CD6-associated proteins in mouse primary CD4+ T cells 30 seconds after CD3/CD4 cross-linking

Primary CD4+ T cells from C57BL/6 mice had their endogenous CD6 tagged with a Twin-Strep-tag by CRISPR/Cas9 editing and were then expanded in culture. The cells were stimulated for 30 seconds by binding anti-CD3 and anti-CD4 antibodies and cross-linking them with a secondary anti-rat antibody, which mimics TCR engagement. CD6 complexes were pulled down on Strep-Tactin beads. Untagged wild-type cells, treated identically, serve as the background control.

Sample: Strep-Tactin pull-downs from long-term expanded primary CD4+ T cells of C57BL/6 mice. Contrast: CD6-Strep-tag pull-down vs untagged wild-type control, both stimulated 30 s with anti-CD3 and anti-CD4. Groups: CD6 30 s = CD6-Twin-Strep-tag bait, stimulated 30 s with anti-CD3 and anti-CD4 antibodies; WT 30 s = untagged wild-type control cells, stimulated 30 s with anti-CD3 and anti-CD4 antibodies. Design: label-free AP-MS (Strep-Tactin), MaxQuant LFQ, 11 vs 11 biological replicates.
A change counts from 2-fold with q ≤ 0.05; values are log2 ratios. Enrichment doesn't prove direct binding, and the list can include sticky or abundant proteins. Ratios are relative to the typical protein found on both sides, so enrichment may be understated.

Of 610 proteins compared, 12 were enriched.

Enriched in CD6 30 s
symbol,protein,log2_ratio,replicates_agreeing
Cd6,T-cell differentiation antigen CD6,+12.4,11/11
Inpp5d,"Phosphatidylinositol 3,4,5-trisphosphate 5-phosphatase 1",+5.7,11/11
Grap2,GRB2-related adaptor protein 2,+4.3,11/11
Lcp2,Lymphocyte cytosolic protein 2,+3.9,11/11
Grb2,Growth factor receptor-bound protein 2,+3.7,11/11
Iqgap1,Ras GTPase-activating-like protein IQGAP1,+3.3,11/11
Alcam,CD166 antigen,+3.1,11/11
Rasal3,RAS protein activator like-3,+2.9,11/11
Arhgap45,Rho GTPase-activating protein 45,+2.4,11/11
Plec,Plectin,+1.5,11/11
Esyt1,Extended synaptotagmin-1,+1.1,11/11

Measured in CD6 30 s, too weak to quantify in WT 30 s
symbol,protein,replicates_detected
Snx18,Sorting nexin-18,11/11

Shortly after TCR triggering, the CD6 complex contains the adaptors SLP-76 (Lcp2), GADS (Grap2) and GRB2. These adaptors bind phosphorylated tyrosines, which fits CD6 being phosphorylated during TCR signalling. SHIP1 (Inpp5d) is among the most strongly enriched partners.